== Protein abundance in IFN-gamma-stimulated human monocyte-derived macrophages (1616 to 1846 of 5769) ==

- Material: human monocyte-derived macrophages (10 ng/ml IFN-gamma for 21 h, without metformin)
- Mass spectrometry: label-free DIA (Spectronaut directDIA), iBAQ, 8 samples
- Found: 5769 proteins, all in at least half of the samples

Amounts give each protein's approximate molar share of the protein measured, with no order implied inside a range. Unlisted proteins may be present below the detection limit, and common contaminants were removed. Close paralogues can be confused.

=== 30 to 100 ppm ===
- ABCD1 (ATP-binding cassette sub-family D member 1) [P33897]
- ABCE1 (ATP-binding cassette sub-family E member 1) [P61221]
- ACADS (Short-chain specific acyl-CoA dehydrogenase, mitochondrial) [P16219]
- ACO1 (Cytoplasmic aconitate hydratase) [P21399]
- ACOX1 (Peroxisomal acyl-coenzyme A oxidase 1) [Q15067]
- AFG3L2 (Mitochondrial inner membrane m-AAA protease component AFG3L2) [Q9Y4W6]
- AIMP2 (Aminoacyl tRNA synthase complex-interacting multifunctional protein 2) [Q13155]
- AK1 (Adenylate kinase isoenzyme 1) [P00568]
- AK3 (GTP:AMP phosphotransferase AK3, mitochondrial) [Q9UIJ7]
- ALAD (Delta-aminolevulinic acid dehydratase) [P13716]
- ALDH1A1 (Aldehyde dehydrogenase 1A1) [P00352]
- ANKFY1 (Rabankyrin-5) [Q9P2R3]
- ANP32E (Acidic leucine-rich nuclear phosphoprotein 32 family member E) [Q9BTT0]
- AP3B1 (AP-3 complex subunit beta-1) [O00203]
- AP3M1 (AP-3 complex subunit mu-1) [Q9Y2T2]
- ARF5 (ADP-ribosylation factor 5) [P84085]
- ARHGAP25 (Rho GTPase-activating protein 25) [P42331]
- ARHGAP45 (Rho GTPase-activating protein 45) [Q92619]
- ARL6IP1 (ADP-ribosylation factor-like protein 6-interacting protein 1) [Q15041]
- ARMT1 (Damage-control phosphatase ARMT1) [Q9H993]
- ARPC5L (Actin-related protein 2/3 complex subunit 5-like protein) [Q9BPX5]
- ATXN2L (Ataxin-2-like protein) [Q8WWM7]
- C11orf54 (Ester hydrolase C11orf54) [Q9H0W9]
- CASP4 (Caspase-4) [P49662]
- CASP7 (Caspase-7) [P55210]
- CBX1 (Chromobox protein homolog 1) [P83916]
- CCAR2 (Cell cycle and apoptosis regulator protein 2) [Q8N163]
- CCDC47 (PAT complex subunit CCDC47) [Q96A33]
- CCS (Copper chaperone for superoxide dismutase) [O14618]
- CHMP4A (Charged multivesicular body protein 4a) [Q9BY43]
- CHP1 (Calcineurin B homologous protein 1) [Q99653]
- CIAO2A (Cytosolic iron-sulfur assembly component 2A) [Q9H5X1]
- CPT1A (Carnitine O-palmitoyltransferase 1, liver isoform) [P50416]
- CSDE1 (Cold shock domain-containing protein E1) [O75534]
- CSNK2B (Casein kinase II subunit beta) [P67870]
- CTBS (Di-N-acetylchitobiase) [Q01459]
- DCXR (L-xylulose reductase) [Q7Z4W1]
- DDRGK1 (DDRGK domain-containing protein 1) [Q96HY6]
- DDX42 (ATP-dependent RNA helicase DDX42) [Q86XP3]
- DDX6 (Probable ATP-dependent RNA helicase DDX6) [P26196]
- DERA (Deoxyribose-phosphate aldolase) [Q9Y315]
- DHCR7 (7-dehydrocholesterol reductase) [Q9UBM7]
- DHX58 (ATP-dependent RNA helicase DHX58) [Q96C10]
- DLAT (Dihydrolipoyllysine-residue acetyltransferase component of pyruvate dehydrogenase complex, mitochondrial) [P10515]
- DNAJB1 (DnaJ homolog subfamily B member 1) [P25685]
- DNM1L (Dynamin-1-like protein) [O00429]
- DNPEP (Aspartyl aminopeptidase) [Q9ULA0]
- DOCK2 (Dedicator of cytokinesis protein 2) [Q92608]
- DOK3 (Docking protein 3) [Q7L591]
- DTYMK (Thymidylate kinase) [P23919]
- ECI1 (Enoyl-CoA delta isomerase 1, mitochondrial) [P42126]
- EIF2A (Eukaryotic translation initiation factor 2A) [Q9BY44]
- EIF4G2 (Eukaryotic translation initiation factor 4 gamma 2) [P78344]
- EMC2 (ER membrane protein complex subunit 2) [Q15006]
- ENOPH1 (Enolase-phosphatase E1) [Q9UHY7]
- EPS15 (Epidermal growth factor receptor substrate 15) [P42566]
- EVL (Ena/VASP-like protein) [Q9UI08]
- FAM3C (Protein FAM3C) [Q92520]
- FBP2 (Fructose-1,6-bisphosphatase isozyme 2) [O00757]
- FLOT2 (Flotillin-2) [Q14254]
- FYB1 (FYN-binding protein 1) [O15117]
- GALE (UDP-glucose 4-epimerase) [Q14376]
- GAS7 (Growth arrest-specific protein 7) [O60861]
- GATD1 (Glutamine amidotransferase-like class 1 domain-containing protein 1) [Q8NB37]
- GCLC (Glutamate--cysteine ligase catalytic subunit) [P48506]
- GLA (Alpha-galactosidase A) [P06280]
- GLRX5 (Glutaredoxin-related protein 5, mitochondrial) [Q86SX6]
- GMIP (GEM-interacting protein) [Q9P107]
- GOT1 (Aspartate aminotransferase, cytoplasmic) [P17174]
- GRIPAP1 (GRIP1-associated protein 1) [Q4V328]
- HAGH (Hydroxyacylglutathione hydrolase, mitochondrial) [Q16775]
- HDAC2 (Histone deacetylase 2) [Q92769]
- HGS (Hepatocyte growth factor-regulated tyrosine kinase substrate) [O14964]
- HINT2 (Adenosine 5'-monophosphoramidase HINT2) [Q9BX68]
- HSD17B11 (Estradiol 17-beta-dehydrogenase 11) [Q8NBQ5]
- IARS1 (Isoleucine--tRNA ligase, cytoplasmic) [P41252]
- IDH3G (Isocitrate dehydrogenase [NAD] subunit gamma, mitochondrial) [P51553]
- IER3IP1 (Immediate early response 3-interacting protein 1) [Q9Y5U9]
- IRF5 (Interferon regulatory factor 5) [Q13568]
- ITGB5 (Integrin beta-5) [P18084]
- ITPA (Inosine triphosphate pyrophosphatase) [Q9BY32]
- IVD (Isovaleryl-CoA dehydrogenase, mitochondrial) [P26440]
- KPNA4 (Importin subunit alpha-3) [O00629]
- MARS1 (Methionine--tRNA ligase, cytoplasmic) [P56192]
- MCTS1 (Malignant T-cell-amplified sequence 1) [Q9ULC4]
- MGAT2 (Alpha-1,6-mannosyl-glycoprotein 2-beta-N-acetylglucosaminyltransferase) [Q10469]
- MIX23 (Protein MIX23) [Q4VC31]
- MMGT1 (ER membrane protein complex subunit 5) [Q8N4V1]
- MRRF (Ribosome-recycling factor, mitochondrial) [Q96E11]
- MYG1 (MYG1 exonuclease) [Q9HB07]
- MYO1C (Unconventional myosin-Ic) [O00159]
- NAPRT (Nicotinate phosphoribosyltransferase) [Q6XQN6]
- NCK1 (SH2/SH3 adapter protein NCK1) [P16333]
- NDUFA9 (NADH dehydrogenase [ubiquinone] 1 alpha subcomplex subunit 9, mitochondrial) [Q16795]
- NDUFAB1 (Acyl carrier protein, mitochondrial) [O14561]
- NDUFC2 (NADH dehydrogenase [ubiquinone] 1 subunit C2) [O95298]
- NDUFS8 (NADH dehydrogenase [ubiquinone] iron-sulfur protein 8, mitochondrial) [O00217]
- NHERF1 (Na(+)/H(+) exchange regulatory cofactor NHE-RF1) [O14745]
- NIT1 (Deaminated glutathione amidase) [Q86X76]
- NOP58 (Nucleolar protein 58) [Q9Y2X3]
- NPC1 (NPC intracellular cholesterol transporter 1) [O15118]
- NT5C3A (Cytosolic 5'-nucleotidase 3A) [Q9H0P0]
- NUCB2 (Nucleobindin-2) [P80303]
- OAS1 (2'-5'-oligoadenylate synthase 1) [P00973]
- OGFR (Opioid growth factor receptor) [Q9NZT2]
- OVCA2 (Esterase OVCA2) [Q8WZ82]
- OXSR1 (Serine/threonine-protein kinase OSR1) [O95747]
- PARP14 (Protein mono-ADP-ribosyltransferase PARP14) [Q460N5]
- PDE12 (2',5'-phosphodiesterase 12) [Q6L8Q7]
- PDLIM2 (PDZ and LIM domain protein 2) [Q96JY6]
- PLA2G15 (Lysosomal phospholipase A and acyltransferase) [Q8NCC3]
- PMM2 (Phosphomannomutase 2) [O15305]
- PPCS (Phosphopantothenate--cysteine ligase) [Q9HAB8]
- PPIL1 (Peptidyl-prolyl cis-trans isomerase-like 1) [Q9Y3C6]
- PPM1F (Protein phosphatase 1F) [P49593]
- PPP6C (Serine/threonine-protein phosphatase 6 catalytic subunit) [O00743]
- PRKDC (DNA-dependent protein kinase catalytic subunit) [P78527]
- PRPF3 (U4/U6 small nuclear ribonucleoprotein Prp3) [O43395]
- PSMD10 (26S proteasome non-ATPase regulatory subunit 10) [O75832]
- PSPC1 (Paraspeckle component 1) [Q8WXF1]
- PSTPIP1 (Proline-serine-threonine phosphatase-interacting protein 1) [O43586]
- PTPN12 (Tyrosine-protein phosphatase non-receptor type 12) [Q05209]
- RAB11B (Ras-related protein Rab-11B) [Q15907]
- RAB29 (Ras-related protein Rab-7L1) [O14966]
- RAB5B (Ras-related protein Rab-5B) [P61020]
- RABGGTA (Geranylgeranyl transferase type-2 subunit alpha) [Q92696]
- RANGAP1 (Ran GTPase-activating protein 1) [P46060]
- RCC1 (Regulator of chromosome condensation) [P18754]
- RCSD1 (CapZ-interacting protein) [Q6JBY9]
- RNASE6 (Ribonuclease K6) [Q93091]
- RPA2 (Replication protein A 32 kDa subunit) [P15927]
- RPE (Ribulose-phosphate 3-epimerase) [Q96AT9]
- SAMM50 (Sorting and assembly machinery component 50 homolog) [Q9Y512]
- SEC16A (Protein transport protein Sec16A) [O15027]
- SERPING1 (Plasma protease C1 inhibitor) [P05155]
- SF3A2 (Splicing factor 3A subunit 2) [Q15428]
- SF3B5 (Splicing factor 3B subunit 5) [Q9BWJ5]
- SLIRP (SRA stem-loop-interacting RNA-binding protein, mitochondrial) [Q9GZT3]
- SMAP (Small acidic protein) [O00193]
- SMC3 (Structural maintenance of chromosomes protein 3) [Q9UQE7]
- SMU1 (WD40 repeat-containing protein SMU1) [Q2TAY7]
- SNAPIN (SNARE-associated protein Snapin) [O95295]
- SNRNP200 (U5 small nuclear ribonucleoprotein 200 kDa helicase) [O75643]
- SNX17 (Sorting nexin-17) [Q15036]
- SNX8 (Sorting nexin-8) [Q9Y5X2]
- SRM (Spermidine synthase) [P19623]
- SRP19 (Signal recognition particle 19 kDa protein) [P09132]
- SRP68 (Signal recognition particle subunit SRP68) [Q9UHB9]
- STK10 (Serine/threonine-protein kinase 10) [O94804]
- TIA1 (Cytotoxic granule associated RNA binding protein TIA1) [P31483]
- TLR2 (Toll-like receptor 2) [O60603]
- TMEM165 (Putative divalent cation/proton antiporter TMEM165) [Q9HC07]
- TNFAIP6 (Tumor necrosis factor-inducible gene 6 protein) [P98066]
- TNFAIP8L2 (Tumor necrosis factor alpha-induced protein 8-like protein 2) [Q6P589]
- TNPO1 (Transportin-1) [Q92973]
- TRPV2 (Transient receptor potential cation channel subfamily V member 2) [Q9Y5S1]
- TSFM (Elongation factor Ts, mitochondrial) [P43897]
- TSG101 (Tumor susceptibility gene 101 protein) [Q99816]
- TTC1 (Tetratricopeptide repeat protein 1) [Q99614]
- UAP1L1 (UDP-N-acetylhexosamine pyrophosphorylase-like protein 1) [Q3KQV9]
- UBAP2L (Ubiquitin-associated protein 2-like) [Q14157]
- UBE2M (NEDD8-conjugating enzyme Ubc12) [P61081]
- UFL1 (E3 UFM1-protein ligase 1) [O94874]
- UPF1 (Regulator of nonsense transcripts 1) [Q92900]
- UROD (Uroporphyrinogen decarboxylase) [P06132]
- VAPB (Vesicle-associated membrane protein-associated protein B/C) [O95292]
- VPS26B (Vacuolar protein sorting-associated protein 26B) [Q4G0F5]
- VPS28 (Vacuolar protein sorting-associated protein 28 homolog) [Q9UK41]
- VPS39 (Vam6/Vps39-like protein) [Q96JC1]
- WASHC2A (WASH complex subunit 2A) [Q641Q2]
- WDFY1 (WD repeat and FYVE domain-containing protein 1) [Q8IWB7]

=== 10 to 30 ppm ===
- ABHD10 (Palmitoyl-protein thioesterase ABHD10, mitochondrial) [Q9NUJ1]
- ABHD16A (Phosphatidylserine lipase ABHD16A) [O95870]
- ABR (Active breakpoint cluster region-related protein) [Q12979]
- ACAD9 (Complex I assembly factor ACAD9, mitochondrial) [Q9H845]
- AGFG1 (Arf-GAP domain and FG repeat-containing protein 1) [P52594]
- AP3D1 (AP-3 complex subunit delta-1) [O14617]
- ARFGAP2 (ADP-ribosylation factor GTPase-activating protein 2) [Q8N6H7]
- ARPIN (Arpin) [Q7Z6K5]
- ATP5IF1 (ATPase inhibitor, mitochondrial) [Q9UII2]
- BTK (Tyrosine-protein kinase BTK) [Q06187]
- CD2AP (CD2-associated protein) [Q9Y5K6]
- CD36 (Platelet glycoprotein 4) [P16671]
- CD58 (Lymphocyte function-associated antigen 3) [P19256]
- CDK5RAP3 (CDK5 regulatory subunit-associated protein 3) [Q96JB5]
- CLIC2 (Chloride intracellular channel protein 2) [O15247]
- CLIP1 (CAP-Gly domain-containing linker protein 1) [P30622]
- COPG2 (Coatomer subunit gamma-2) [Q9UBF2]
- CSNK2A2 (Casein kinase II subunit alpha') [P19784]
- CTNND1 (Catenin delta-1) [O60716]
- CYP27A1 (Sterol 26-hydroxylase, mitochondrial) [Q02318]
- DCPS (m7GpppX diphosphatase) [Q96C86]
- DCTN4 (Dynactin subunit 4) [Q9UJW0]
- DNAJA2 (DnaJ homolog subfamily A member 2) [O60884]
- EEF1E1 (Eukaryotic translation elongation factor 1 epsilon-1) [O43324]
- FAM162A (Protein FAM162A) [Q96A26]
- FAM98B (Protein FAM98B) [Q52LJ0]
- FCGR2A (Low affinity immunoglobulin gamma Fc region receptor II-a) [P12318]
- FGR (Tyrosine-protein kinase Fgr) [P09769]
- FKBP5 (Peptidyl-prolyl cis-trans isomerase FKBP5) [Q13451]
- GIT2 (ARF GTPase-activating protein GIT2) [Q14161]
- GSPT2 (Eukaryotic peptide chain release factor GTP-binding subunit ERF3B) [Q8IYD1]
- HMOX2 (Heme oxygenase 2) [P30519]
- HSBP1 (Heat shock factor-binding protein 1) [O75506]
- IMPDH1 (Inosine-5'-monophosphate dehydrogenase 1) [P20839]
- JUNB (Transcription factor JunB) [P17275]
- MVD (Diphosphomevalonate decarboxylase) [P53602]
- NAPG (Gamma-soluble NSF attachment protein) [Q99747]
- NAXE (NAD(P)H-hydrate epimerase) [Q8NCW5]
- NOMO2 (BOS complex subunit NOMO2) [Q5JPE7]
- NUBP1 (Cytosolic Fe-S cluster assembly factor NUBP1) [P53384]
- P2RX4 (P2X purinoceptor 4) [Q99571]
- PIP4K2A (Phosphatidylinositol 5-phosphate 4-kinase type-2 alpha) [P48426]
- POLR1C (DNA-directed RNA polymerases I and III subunit RPAC1) [O15160]
- PPP1R12A (Protein phosphatase 1 regulatory subunit 12A) [O14974]
- RAB34 (Ras-related protein Rab-34) [Q9BZG1]
- RNF114 (E3 ubiquitin-protein ligase RNF114) [Q9Y508]
- RO60 (RNA-binding protein RO60) [P10155]
- SNCA (Alpha-synuclein) [P37840]
- TIMM29 (Mitochondrial import inner membrane translocase subunit Tim29) [Q9BSF4]
- TM9SF4 (Transmembrane 9 superfamily member 4) [Q92544]
- TOMM40 (Mitochondrial import receptor subunit TOM40 homolog) [O96008]
- TRAM1 (Translocating chain-associated membrane protein 1) [Q15629]
- TRAPPC4 (Trafficking protein particle complex subunit 4) [Q9Y296]
- TRMT112 (Multifunctional methyltransferase subunit TRM112-like protein) [Q9UI30]
- TWF1 (Twinfilin-1) [Q12792]
- TXNRD2 (Thioredoxin reductase 2, mitochondrial) [Q9NNW7]
- UCHL5 (Ubiquitin carboxyl-terminal hydrolase isozyme L5) [Q9Y5K5]
- UNC93B1 (Protein unc-93 homolog B1) [Q9H1C4]
- USP15 (Ubiquitin carboxyl-terminal hydrolase 15) [Q9Y4E8]
- VSIG4 (V-set and immunoglobulin domain-containing protein 4) [Q9Y279]